## Helicobacter pylori tRNA (guanine-N(7)-)-methyltransferase (trmB)

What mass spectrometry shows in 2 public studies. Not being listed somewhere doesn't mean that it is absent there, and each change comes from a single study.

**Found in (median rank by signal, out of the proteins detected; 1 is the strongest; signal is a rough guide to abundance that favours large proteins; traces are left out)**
• cultured cells	rank 1200 of 2800 (1 study)

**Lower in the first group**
• trypsin shaving vs no trypsin, 10 min, unfixed cells [shaving supernatant of live Helicobacter pylori strain J99 cells]: 2.1× (n=4)
• trypsin shaving vs no trypsin, 20 min, unfixed cells [shaving supernatant of live Helicobacter pylori strain J99 cells]: 1.9× (n=4)
• trypsin shaving vs no trypsin, 30 min, PFA-fixed cells [shaving supernatant of live Helicobacter pylori strain J99 cells]: 1.6× (n=4)